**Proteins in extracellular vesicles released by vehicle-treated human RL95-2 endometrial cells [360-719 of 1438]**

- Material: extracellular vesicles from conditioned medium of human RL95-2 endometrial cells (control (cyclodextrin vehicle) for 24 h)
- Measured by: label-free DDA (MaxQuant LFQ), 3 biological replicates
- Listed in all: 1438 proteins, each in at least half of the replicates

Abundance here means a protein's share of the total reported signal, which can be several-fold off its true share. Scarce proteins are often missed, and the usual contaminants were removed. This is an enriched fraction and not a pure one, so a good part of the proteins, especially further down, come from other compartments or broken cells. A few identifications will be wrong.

rank,gene,description,share (ppm),usual location
360,TAGLN2,Transgelin-2,180,
361,CD63,CD63 antigen,180,cell membrane and lysosome
362,PSMD2,26S proteasome non-ATPase regulatory subunit 2,180,
363,STOM,Stomatin,180,cell membrane and cytoplasm
364,MYOF,Myoferlin,180,cell membrane and nucleus
365,ANXA4,Annexin A4,180,zymogen granule membrane
366,VPS28,Vacuolar protein sorting-associated protein 28 homolog,180,cell membrane and late endosome membrane
367,KTN1,Kinectin,170,endoplasmic reticulum
368,PRDX6,Peroxiredoxin-6,170,cytoplasm and lysosome
369,NCL,Nucleolin,170,nucleus and nucleolus
370,EEF1D,Elongation factor 1-delta,170,nucleus
371,PLXDC2,Plexin domain-containing protein 2,170,membrane
372,RPS7,Small ribosomal subunit protein eS7,170,cytoplasm and cytoskeleton
373,RPL12,Large ribosomal subunit protein uL11,160,cytoplasm
374,H2AC6/H2AC25/H2AC4,Histone H2A type 1-C,160,nucleus and chromosome
375,RPS25,Small ribosomal subunit protein eS25,160,cytoplasm
376,RPL11,Large ribosomal subunit protein uL5,160,nucleus and nucleolus
377,RPL35,Large ribosomal subunit protein uL29,160,cytoplasm
378,HSP90AB4P,Putative heat shock protein HSP 90-beta 4,160,cytoplasm
379,ITGAV,Integrin alpha-V,160,cell membrane and cell junction
380,PLXNB2,Plexin-B2,160,cell membrane
381,HNRNPD,Heterogeneous nuclear ribonucleoprotein D0,160,nucleus and cytoplasm
382,RPL26,Large ribosomal subunit protein uL24,160,cytoplasm
383,GDI2,Rab GDP dissociation inhibitor beta,160,cytoplasm and membrane
384,PSMB9,Proteasome subunit beta type-9,160,cytoplasm and nucleus
385,SLC16A3,Monocarboxylate transporter 4,160,cell membrane and basolateral cell membrane
386,CDK1,Cyclin-dependent kinase 1,160,nucleus and cytoplasm
387,PSMD13,26S proteasome non-ATPase regulatory subunit 13,160,
388,RPS14,Small ribosomal subunit protein uS11,150,cytoplasm and nucleus
389,PLS3,Plastin-3,150,cytoplasm
390,PCBP1,Poly(rC)-binding protein 1,150,nucleus and cytoplasm
391,ACTN1,Alpha-actinin-1,150,cytoplasm and cytoskeleton
392,RPA1,Replication protein A 70 kDa DNA-binding subunit,150,nucleus and pml body
393,CLIC1,Chloride intracellular channel protein 1,150,nucleus and cytoplasm
394,HTRA1,Serine protease HTRA1,150,cell membrane and secreted
395,TSPAN14,Tetraspanin-14,150,cell membrane
396,CD82,CD82 antigen,150,cell membrane and cytoplasmic vesicle
397,DYNC1H1,Cytoplasmic dynein 1 heavy chain 1,150,cytoplasm and cytoskeleton
398,RPL23,Large ribosomal subunit protein uL14,150,cytoplasm
399,RPA3,Replication protein A 14 kDa subunit,150,nucleus
400,NIN,Ninein,150,cytoplasm and cytoskeleton
401,DARS1,"Aspartate--tRNA ligase, cytoplasmic",150,cytoplasm and cytosol
402,RRAS2,Ras-related protein R-Ras2,150,cell membrane and Golgi
403,NAP1L1,Nucleosome assembly protein 1-like 1,150,nucleus and melanosome
404,CALR,Calreticulin,150,endoplasmic reticulum and cytoplasm
405,RPL37A,Large ribosomal subunit protein eL43,150,cytoplasm
406,HINT1,Adenosine 5'-monophosphoramidase HINT1,150,cytoplasm and nucleus
407,WDR82,WD repeat-containing protein 82,150,nucleus and chromosome
408,CNDP2,Cytosolic non-specific dipeptidase,150,cytoplasm
409,HLA-DRB1,"HLA class II histocompatibility antigen, DRB1 beta chain",150,cell membrane and endoplasmic reticulum
410,PSG4,Pregnancy-specific beta-1-glycoprotein 4,140,secreted
411,SNRPD3,Small nuclear ribonucleoprotein Sm D3,140,cytoplasm and cytosol
412,EHD4,EH domain-containing protein 4,140,early endosome membrane and recycling endosome membrane
413,QSOX1,Sulfhydryl oxidase 1,140,Golgi and secreted
414,CD46,Membrane cofactor protein,140,cytoplasmic vesicle and secretory vesicle
415,PRDX4,Peroxiredoxin-4,140,cytoplasm and endoplasmic reticulum
416,RPS27/RPS27L,Small ribosomal subunit protein eS27,140,cytoplasm and nucleus
417,RAB1B,Ras-related protein Rab-1B,140,cytoplasm and membrane
418,SEPTIN7,Septin-7,140,cytoplasm and chromosome
419,GPC4,Glypican-4,140,cell membrane and secreted
420,EFEMP1,EGF-containing fibulin-like extracellular matrix protein 1,140,secreted and extracellular space
421,PSMC3,26S proteasome regulatory subunit 6A,140,cytoplasm and nucleus
422,ANXA11,Annexin A11,140,cytoplasm and melanosome
423,LYN,Tyrosine-protein kinase Lyn,140,cell membrane and nucleus
424,PSMD3,26S proteasome non-ATPase regulatory subunit 3,140,
425,CSTB,Cystatin-B,140,cytoplasm and nucleus
426,FKBP4,Peptidyl-prolyl cis-trans isomerase FKBP4,140,cytoplasm and cytosol
427,PSMD11,26S proteasome non-ATPase regulatory subunit 11,130,nucleus and cytoplasm
428,ATIC,Bifunctional purine biosynthesis protein ATIC,130,cytoplasm and cytosol
429,PSMC1,26S proteasome regulatory subunit 4,130,cytoplasm and nucleus
430,ACTR1A,Alpha-centractin,130,cytoplasm and cytoskeleton
431,S100A16,Protein S100-A16,130,nucleus and nucleolus
432,ACTR3,Actin-related protein 3,130,cytoplasm and cytoskeleton
433,PGAM1,Phosphoglycerate mutase 1,130,
434,STK24,Serine/threonine-protein kinase 24,130,cytoplasm and nucleus
435,MYO1B,Unconventional myosin-Ib,130,
436,RAB2A,Ras-related protein Rab-2A,130,endoplasmic reticulum and melanosome
437,SNRPD1,Small nuclear ribonucleoprotein Sm D1,130,cytoplasm and cytosol
438,CPNE3,Copine-3,130,nucleus and cytoplasm
439,PSMC5,26S proteasome regulatory subunit 8,130,cytoplasm and nucleus
440,CSNK2A1/CSNK2A3,Casein kinase II subunit alpha,130,nucleus
441,NPTN,Neuroplastin,130,cell membrane and postsynaptic density
442,RPS20,Small ribosomal subunit protein uS10,130,cytoplasm
443,CXADR,Coxsackievirus and adenovirus receptor,130,cell membrane and basolateral cell membrane
444,PSMC2,26S proteasome regulatory subunit 7,130,cytoplasm and nucleus
445,TUBA4A,Tubulin alpha-4A chain,130,cytoplasm and cytoskeleton
446,FREM2,FRAS1-related extracellular matrix protein 2,130,cell membrane
447,A0A0A0MPA0,,130,
448,RPS17,Small ribosomal subunit protein eS17,130,cytoplasm and nucleus
449,MPZL2,Myelin protein zero-like protein 2,130,membrane
450,EPB41L1,Band 4.1-like protein 1,130,cytoplasm and cytoskeleton
451,YWHAH,14-3-3 protein eta,120,
452,IQGAP1,Ras GTPase-activating-like protein IQGAP1,120,cell membrane and nucleus
453,LIN7C,Protein lin-7 homolog C,120,cell membrane and basolateral cell membrane
454,PPP1CB,Serine/threonine-protein phosphatase PP1-beta catalytic subunit,120,cytoplasm and nucleus
455,HMGB2,High mobility group protein B2,120,nucleus and chromosome
456,PRMT1,Protein arginine N-methyltransferase 1,120,nucleus and nucleoplasm
457,SSBP1,"Single-stranded DNA-binding protein, mitochondrial",120,mitochondrion
458,CTSD,Cathepsin D,120,lysosome and melanosome
459,CYFIP1/CYFIP2,Cytoplasmic FMR1-interacting protein 1,120,cytoplasm and perinuclear region
460,APLP2,Amyloid beta precursor like protein 2,120,cell membrane and nucleus
461,RHOC,Rho-related GTP-binding protein RhoC,120,cell membrane and cleavage furrow
462,PSMD6,26S proteasome non-ATPase regulatory subunit 6,120,
463,RPL10A,Large ribosomal subunit protein uL1,120,cytoplasm
464,SRSF7,Serine/arginine-rich splicing factor 7,120,nucleus and cytoplasm
465,RDX,Radixin,120,cell membrane and cytoplasm
466,PTGES3,Prostaglandin E synthase 3,120,cytoplasm
467,PURB,Transcriptional regulator protein Pur-beta,120,nucleus
468,LRP1,Prolow-density lipoprotein receptor-related protein 1,120,cell membrane and membrane
469,LCN2,Neutrophil gelatinase-associated lipocalin,120,secreted and cytoplasmic granule lumen
470,B4GALT1,"Beta-1,4-galactosyltransferase 1",120,Golgi and cell membrane
471,CLDN4,Claudin-4,120,cell junction and tight junction
472,CAV1,Caveolin-1,120,Golgi and cell membrane
473,CCBE1,Collagen and calcium-binding EGF domain-containing protein 1,120,secreted
474,MPZL1,Myelin protein zero-like protein 1,120,membrane
475,SLC38A2,Sodium-coupled neutral amino acid symporter 2,120,cell membrane
476,DAG1,Dystroglycan 1,110,secreted and extracellular space
477,TUBA1C,Tubulin alpha-1C chain,110,cytoplasm and cytoskeleton
478,S100A2,Protein S100-A2,110,
479,FLOT1,Flotillin-1,110,cell membrane and endosome
480,CAPZA1,F-actin-capping protein subunit alpha-1,110,cytoplasm and cytoskeleton
481,ST14,Suppressor of tumorigenicity 14 protein,110,membrane
482,PSG3,Pregnancy-specific beta-1-glycoprotein 3,110,secreted
483,PPP2CB,Serine/threonine-protein phosphatase 2A catalytic subunit beta isoform,110,cytoplasm and nucleus
484,PURA,Transcriptional activator protein Pur-alpha,110,nucleus
485,DLST,"Dihydrolipoyllysine-residue succinyltransferase component of 2-oxoglutarate dehydrogenase complex, mitochondrial",110,mitochondrion and nucleus
486,DNAJA1,DnaJ homolog subfamily A member 1,110,membrane and cytoplasm
487,RUVBL1,RuvB-like 1,110,nucleus and nucleoplasm
488,IDH1,Isocitrate dehydrogenase [NADP] cytoplasmic,110,cytoplasm and cytosol
489,GANAB,Neutral alpha-glucosidase AB,110,endoplasmic reticulum and Golgi
490,TXNRD1,"Thioredoxin reductase 1, cytoplasmic",110,cytoplasm and nucleus
491,P4HB,Protein disulfide-isomerase,110,endoplasmic reticulum and melanosome
492,PSAP,Prosaposin,110,lysosome and secreted
493,SCARB1,Scavenger receptor class B member 1,110,cell membrane and membrane
494,SCIN,Scinderin,110,cytoplasm and cytoskeleton
495,EPRS1,Bifunctional glutamate/proline--tRNA ligase,110,cytoplasm and cytosol
496,DIP2B,Disco-interacting protein 2 homolog B,110,cell projection and dendrite
497,ACTR2,Actin-related protein 2,110,cytoplasm and cytoskeleton
498,SNRPE,Small nuclear ribonucleoprotein E,110,cytoplasm and cytosol
499,VAMP8,Vesicle-associated membrane protein 8,110,lysosome and late endosome membrane
500,CBX3,Chromobox protein homolog 3,110,nucleus
501,SLC7A11,Cystine/glutamate transporter,110,cell membrane and cell projection
502,EPHB2,Ephrin type-B receptor 2,110,cell membrane and cell projection
503,TFRC,Transferrin receptor protein 1,110,cell membrane and melanosome
504,IGF2R,Cation-independent mannose-6-phosphate receptor,110,Golgi and endosome membrane
505,M6PR,Cation-dependent mannose-6-phosphate receptor,110,lysosome
506,RPS15,Small ribosomal subunit protein uS19,110,cytoplasm
507,PRDX5,"Peroxiredoxin-5, mitochondrial",110,mitochondrion and cytoplasm
508,HSPD1,"60 kDa heat shock protein, mitochondrial",110,mitochondrion
509,EHD2,EH domain-containing protein 2,110,cell membrane and membrane
510,ARF4,ADP-ribosylation factor 4,100,Golgi and membrane
511,PCDH1,Protocadherin-1,100,cell junction and cell membrane
512,RPL23A,Large ribosomal subunit protein uL23,100,cytoplasm and nucleus
513,WARS1,"Tryptophan--tRNA ligase, cytoplasmic",100,cytoplasm
514,PPA1,Inorganic pyrophosphatase,100,cytoplasm
515,RPL36A,Large ribosomal subunit protein eL42,100,cytoplasm
516,MDH1,"Malate dehydrogenase, cytoplasmic",100,cytoplasm and cytosol
517,RAP1A,Ras-related protein Rap-1A,100,cell membrane and cytoplasm
518,GOLGA4,Golgin subfamily A member 4,100,cytoplasm and Golgi
519,PVR,Poliovirus receptor,100,cell membrane and secreted
520,PGD,"6-phosphogluconate dehydrogenase, decarboxylating",100,cytoplasm
521,RBBP4,Histone-binding protein RBBP4,100,nucleus and chromosome
522,TSPAN9,Tetraspanin-9,100,membrane
523,STIP1,Stress-induced-phosphoprotein 1,100,cytoplasm and nucleus
524,SLC9A1,Sodium/hydrogen exchanger 1,100,cell membrane and basolateral cell membrane
525,PSMC6,26S proteasome regulatory subunit 10B,100,cytoplasm and nucleus
526,SFRP1,Secreted frizzled-related protein 1,100,secreted
527,LAMA2,Laminin subunit alpha-2,100,secreted and extracellular space
528,STC2,Stanniocalcin-2,100,secreted
529,RUVBL2,RuvB-like 2,100,nucleus and nucleoplasm
530,DEK,Protein DEK,100,nucleus
531,CSNK2B,Casein kinase II subunit beta,100,nucleus
532,SEC13,Protein SEC13 homolog,100,cytoplasmic vesicle and copii-coated vesicle membrane
533,PSMC4,26S proteasome regulatory subunit 6B,99,cytoplasm and nucleus
534,MYO5C,Unconventional myosin-Vc,99,
535,SEC16A,Protein transport protein Sec16A,99,endoplasmic reticulum and Golgi
536,CRYAB,Alpha-crystallin B chain,99,cytoplasm and nucleus
537,L1CAM,Neural cell adhesion molecule L1,99,cell membrane and cell projection
538,ARPC3,Actin-related protein 2/3 complex subunit 3,98,cytoplasm and cytoskeleton
539,ADH5,Alcohol dehydrogenase class-3,97,cytoplasm
540,STXBP3,Syntaxin-binding protein 3,97,cytoplasm and cytosol
541,ABI1,Abl interactor 1,97,cytoplasm and nucleus
542,PPP2R2A,Serine/threonine-protein phosphatase 2A 55 kDa regulatory subunit B alpha isoform,97,
543,S1PR5,Sphingosine 1-phosphate receptor 5,97,cell membrane
544,PCNA,Proliferating cell nuclear antigen,96,nucleus
545,GSR,"Glutathione reductase, mitochondrial",96,mitochondrion and cytoplasm
546,TMEM30A,Cell cycle control protein 50A,96,membrane and cell membrane
547,RAB35,Ras-related protein Rab-35,96,cell membrane and membrane
548,HSBP1,Heat shock factor-binding protein 1,96,nucleus
549,PSMD14,26S proteasome non-ATPase regulatory subunit 14,96,
550,TFAP2A/TFAP2B,Transcription factor AP-2-alpha,95,nucleus
551,RARS1,"Arginine--tRNA ligase, cytoplasmic",95,cytoplasm and cytosol
552,NT5E,5'-nucleotidase,95,cell membrane
553,TPM2,Tropomyosin beta chain,95,cytoplasm and cytoskeleton
554,RCC2,Protein RCC2,95,nucleus and nucleolus
555,MARK2,Serine/threonine-protein kinase MARK2,95,cell membrane and cytoplasm
556,RPL31,Large ribosomal subunit protein eL31,94,cytoplasm
557,PEBP1,Phosphatidylethanolamine-binding protein 1,94,cytoplasm
558,XPO1,Exportin-1,94,cytoplasm and nucleus
559,CD276,CD276 antigen,93,membrane
560,MET,Hepatocyte growth factor receptor,93,membrane and secreted
561,HSPA4L,Heat shock 70 kDa protein 4L,93,cytoplasm and nucleus
562,SLC38A1,Sodium-coupled neutral amino acid symporter 1,92,cell membrane
563,CAND1,Cullin-associated NEDD8-dissociated protein 1,92,cytoplasm and nucleus
564,DDX39B/DDX39A,Spliceosome RNA helicase DDX39B,92,nucleus and cytoplasm
565,COTL1,Coactosin-like protein,92,cytoplasm and cytoskeleton
566,PSMD7,26S proteasome non-ATPase regulatory subunit 7,91,
567,PSMD12,26S proteasome non-ATPase regulatory subunit 12,91,
568,C1QTNF3,Complement C1q tumor necrosis factor-related protein 3,90,secreted
569,DHX9,ATP-dependent RNA helicase A,90,nucleus and nucleoplasm
570,HNRNPA1,Heterogeneous nuclear ribonucleoprotein A1,90,nucleus and cytoplasm
571,PABPC1/PABPC3,Polyadenylate-binding protein 1,90,cytoplasm and stress granule
572,RPA2,Replication protein A 32 kDa subunit,89,nucleus and pml body
573,CTSB,Cathepsin B,89,lysosome and melanosome
574,LIMA1,LIM domain and actin-binding protein 1,89,cytoplasm and cell junction
575,GNG5,Guanine nucleotide-binding protein G(I)/G(S)/G(O) subunit gamma-5,89,cell membrane
576,SEPTIN2,Septin-2,89,cytoplasm and cytoskeleton
577,PCBP2,Poly(rC)-binding protein 2,88,nucleus and cytoplasm
578,TLN1,Talin-1,88,cell projection and ruffle membrane
579,ARF6,ADP-ribosylation factor 6,88,cytoplasm and cytosol
580,DLG1,Disks large homolog 1,88,cell membrane and basolateral cell membrane
581,ARPC2,Actin-related protein 2/3 complex subunit 2,88,cytoplasm and cytoskeleton
582,LGALS3,Galectin-3,88,cytoplasm and nucleus
583,EIF3F,Eukaryotic translation initiation factor 3 subunit F,88,cytoplasm
584,SRP9,Signal recognition particle 9 kDa protein,88,cytoplasm
585,SLC4A7,Sodium bicarbonate cotransporter 3,87,basolateral cell membrane and apical cell membrane
586,SMPDL3B,Acid sphingomyelinase-like phosphodiesterase 3b,87,secreted and cell membrane
587,IARS1,"Isoleucine--tRNA ligase, cytoplasmic",87,cytoplasm and cytosol
588,SOD1,Superoxide dismutase [Cu-Zn],87,cytoplasm and nucleus
589,PARK7,Parkinson disease protein 7,87,cell membrane and cytoplasm
590,LDLR,Low-density lipoprotein receptor,87,cell membrane and membrane
591,PDGFD,Platelet-derived growth factor D,86,secreted
592,COL4A5,Collagen alpha-5(IV) chain,86,secreted and extracellular space
593,CAPZB,F-actin-capping protein subunit beta,86,cytoplasm and cytoskeleton
594,SNRPD2,Small nuclear ribonucleoprotein Sm D2,86,cytoplasm and cytosol
595,DDX17,Probable ATP-dependent RNA helicase DDX17,85,nucleus and nucleolus
596,TPM1,Tropomyosin alpha-1 chain,85,cytoplasm and cytoskeleton
597,EIF2S3,Eukaryotic translation initiation factor 2 subunit 3,85,cytoplasm and cytosol
598,ATP6V1A,V-type proton ATPase catalytic subunit A,85,cytoplasm and cytosol
599,STX4,Syntaxin-4,85,cell membrane and cell projection
600,SEPTIN11,Septin-11,85,cytoplasm and cytoskeleton
601,CEP95,Centrosomal protein of 95 kDa,85,cytoplasm and cytoskeleton
602,MDK,Midkine,84,secreted
603,TOP2A,DNA topoisomerase 2-alpha,84,cytoplasm and nucleus
604,VPS35,Vacuolar protein sorting-associated protein 35,84,cytoplasm and membrane
605,SNRPG,Small nuclear ribonucleoprotein G,84,cytoplasm and cytosol
606,VTCN1,V-set domain-containing T-cell activation inhibitor 1,84,cell membrane
607,PFKP,"ATP-dependent 6-phosphofructokinase, platelet type",84,cytoplasm
608,PA2G4,Proliferation-associated protein 2G4,83,cytoplasm and nucleus
609,EIF3B,Eukaryotic translation initiation factor 3 subunit B,83,cytoplasm and stress granule
610,RAB9A,Ras-related protein Rab-9A,83,cell membrane and endoplasmic reticulum
611,DBI,Acyl-CoA-binding protein,83,endoplasmic reticulum and Golgi
612,PSMD4,26S proteasome non-ATPase regulatory subunit 4,82,
613,SNAP23,Synaptosomal-associated protein 23,82,cell membrane and synapse
614,COL17A1,Collagen alpha-1(XVII) chain,82,cell junction and hemidesmosome
615,DNPEP,Aspartyl aminopeptidase,82,cytoplasm
616,RPL9,Large ribosomal subunit protein uL6,81,cytoplasm
617,RAB14,Ras-related protein Rab-14,81,recycling endosome and early endosome membrane
618,PACSIN3,Protein kinase C and casein kinase substrate in neurons protein 3,81,cytoplasm and cell membrane
619,SNRNP200,U5 small nuclear ribonucleoprotein 200 kDa helicase,81,nucleus
620,TNFAIP2,Tumor necrosis factor alpha-induced protein 2,81,
621,SLC29A1,Equilibrative nucleoside transporter 1,80,basolateral cell membrane and apical cell membrane
622,PDIA3,Protein disulfide-isomerase A3,80,endoplasmic reticulum and melanosome
623,PRMT5,Protein arginine N-methyltransferase 5,79,cytoplasm and nucleus
624,CPD,Carboxypeptidase D,79,cell membrane
625,SFPQ,"Splicing factor, proline- and glutamine-rich",79,nucleus and cytoplasm
626,AP1B1,AP-1 complex subunit beta-1,79,Golgi and cytoplasmic vesicle
627,RBBP7,Histone-binding protein RBBP7,78,nucleus
628,SUGT1,Protein SGT1 homolog,78,cytoplasm and nucleus
629,OCLN,Occludin,78,cell membrane and cell junction
630,VCL,Vinculin,78,cell membrane and cell junction
631,HS6ST1,Heparan-sulfate 6-O-sulfotransferase 1,78,membrane
632,EEF1E1,Eukaryotic translation elongation factor 1 epsilon-1,78,cytoplasm and cytosol
633,AIMP1,Aminoacyl tRNA synthase complex-interacting multifunctional protein 1,78,nucleus and cytoplasm
634,IST1,IST1 homolog,78,cytoplasmic vesicle and cytoplasm
635,CD99,CD99 antigen,77,membrane
636,SRSF6,Serine/arginine-rich splicing factor 6,77,nucleus
637,NCKAP1,Nck-associated protein 1,76,cell membrane and cell projection
638,HYOU1,Hypoxia up-regulated protein 1,76,endoplasmic reticulum
639,BOLA2,BolA-like protein 2,76,cytoplasm and nucleus
640,EIF3C,Eukaryotic translation initiation factor 3 subunit C,76,cytoplasm
641,U2AF1/U2AF1L4,Splicing factor U2AF 35 kDa subunit,76,nucleus
642,PLOD3,Multifunctional procollagen lysine hydroxylase and glycosyltransferase LH3,76,rough endoplasmic reticulum and endoplasmic reticulum
643,ATP2B1,Plasma membrane calcium-transporting ATPase 1,76,cell membrane and basolateral cell membrane
644,GCN1,Stalled ribosome sensor GCN1,76,cytoplasm
645,ATP8B1,Phospholipid-transporting ATPase IC,75,cell membrane and apical cell membrane
646,SNRPF,Small nuclear ribonucleoprotein F,75,cytoplasm and cytosol
647,NDRG3,Protein NDRG3,75,
648,POSTN,Periostin,75,Golgi and secreted
649,COPB1,Coatomer subunit beta,75,cytoplasm and Golgi
650,SYNGR2,Synaptogyrin-2,74,cytoplasmic vesicle membrane and cytoplasmic vesicle
651,VPS37B,Vacuolar protein sorting-associated protein 37B,74,late endosome membrane
652,SYNCRIP,Heterogeneous nuclear ribonucleoprotein Q,74,cytoplasm and microsome
653,KIF5B,Kinesin-1 heavy chain,73,cytoplasm and cytoskeleton
654,BLVRB,Flavin reductase (NADPH),73,cytoplasm
655,SRP14,Signal recognition particle 14 kDa protein,72,cytoplasm
656,ST13/ST13P5/ST13P4,Hsc70-interacting protein,72,cytoplasm
657,RP2,Protein XRP2,72,cell membrane and cell projection
658,LAMP2,Lysosome-associated membrane glycoprotein 2,72,lysosome and endosome membrane
659,SRI,Sorcin,72,cytoplasm and sarcoplasmic reticulum membrane
660,RNH1,Ribonuclease inhibitor,71,cytoplasm and nucleus
661,ANOS1,Anosmin-1,71,cell membrane and secreted
662,CAPN1,Calpain-1 catalytic subunit,71,cytoplasm and cell membrane
663,HS3ST3A1/HS3ST3B1,Heparan sulfate glucosamine 3-O-sulfotransferase 3A1,71,Golgi
664,SF3B3,Splicing factor 3B subunit 3,71,nucleus
665,USO1,General vesicular transport factor p115,71,cytoplasm and cytosol
666,MVB12A,Multivesicular body subunit 12A,70,cytoplasm and nucleus
667,GGH,Gamma-glutamyl hydrolase,70,secreted and extracellular space
668,ATP1B1,Sodium/potassium-transporting ATPase subunit beta-1,70,cell membrane and apical cell membrane
669,GLO1,Lactoylglutathione lyase,70,
670,SHMT1,"Serine hydroxymethyltransferase, cytosolic",70,cytoplasm
671,SRSF1,Serine/arginine-rich splicing factor 1,69,cytoplasm and nucleus
672,GPC6,Glypican-6,69,cell membrane and secreted
673,FLOT2,Flotillin-2,69,cell membrane and membrane
674,EIF3L,Eukaryotic translation initiation factor 3 subunit L,69,cytoplasm
675,LMNA,Prelamin-A/C,69,nucleus and nucleoplasm
676,NUP210,Nuclear pore membrane glycoprotein 210,69,nucleus and nuclear pore complex
677,CHMP4B,Charged multivesicular body protein 4b,68,cytoplasm and cytosol
678,RSL1D1,Ribosomal L1 domain-containing protein 1,68,nucleus and nucleolus
679,HSPA4,Heat shock 70 kDa protein 4,68,cytoplasm
680,LAMB4,Laminin subunit beta-4,68,secreted and extracellular space
681,RAB8A,Ras-related protein Rab-8A,68,cell membrane and Golgi
682,EIF3A,Eukaryotic translation initiation factor 3 subunit A,68,cytoplasm
683,GSPT1,Eukaryotic peptide chain release factor GTP-binding subunit ERF3A,68,
684,PSMB10,Proteasome subunit beta type-10,68,cytoplasm and nucleus
685,STRAP,Serine-threonine kinase receptor-associated protein,68,cytoplasm and nucleus
686,GART,Trifunctional purine biosynthetic protein adenosine-3,67,
687,CD58,Lymphocyte function-associated antigen 3,67,cell membrane
688,YKT6,Synaptobrevin homolog YKT6,67,cytoplasm and cytosol
689,LTBP1,Latent-transforming growth factor beta-binding protein 1,67,secreted and extracellular space
690,NDRG1,Protein NDRG1,67,cytoplasm and cytosol
691,SLC5A6,Sodium-dependent multivitamin transporter,66,cell membrane and apical cell membrane
692,NUTF2,Nuclear transport factor 2,66,cytoplasm and cytosol
693,RPS5,Small ribosomal subunit protein uS7,66,cytoplasm and nucleus
694,ALDH7A1,Alpha-aminoadipic semialdehyde dehydrogenase,66,cytoplasm and cytosol
695,ATP6AP2,Renin receptor,65,endoplasmic reticulum and lysosome
696,DDX6,Probable ATP-dependent RNA helicase DDX6,65,cytoplasm and p-body
697,YES1,Tyrosine-protein kinase Yes,64,cell membrane and cytoplasm
698,SEMA3F,Semaphorin-3F,64,secreted
699,CCDC80,Coiled-coil domain-containing protein 80,64,secreted and extracellular space
700,CAP1,Adenylyl cyclase-associated protein 1,64,cell membrane
701,QARS1,Glutamine--tRNA ligase,64,cytoplasm and cytosol
702,SMS,Spermine synthase,64,
703,DYNLRB1/DYNLRB2,Dynein light chain roadblock-type 1,64,cytoplasm and cytoskeleton
704,ARHGDIA,Rho GDP-dissociation inhibitor 1,63,cytoplasm
705,ATP6V1B2/ATP6V1B1,"V-type proton ATPase subunit B, brain isoform",63,apical cell membrane and melanosome
706,GAB1,GRB2-associated-binding protein 1,63,
707,DDX21,Nucleolar RNA helicase 2,63,nucleus and nucleolus
708,APEH,Acylamino-acid-releasing enzyme,63,cytoplasm
709,FAU,Small ribosomal subunit protein eS30,63,
710,MTHFD1,"C-1-tetrahydrofolate synthase, cytoplasmic",62,cytoplasm
711,TALDO1,Transaldolase,62,nucleus and cytoplasm
712,ABCE1,ATP-binding cassette sub-family E member 1,62,cytoplasm and mitochondrion
713,GARS1,Glycine--tRNA ligase,62,cytoplasm and cell projection
714,USP14,Ubiquitin carboxyl-terminal hydrolase 14,62,cytoplasm and cell membrane
715,NUDC,Nuclear migration protein nudC,62,cytoplasm and cytoskeleton
716,NCSTN,Nicastrin,62,membrane and cytoplasmic vesicle membrane
717,HDAC1/HDAC2,Histone deacetylase 1,62,nucleus
718,HNRNPL,Heterogeneous nuclear ribonucleoprotein L,61,nucleus and nucleoplasm
719,RHOG,Rho-related GTP-binding protein RhoG,61,cell membrane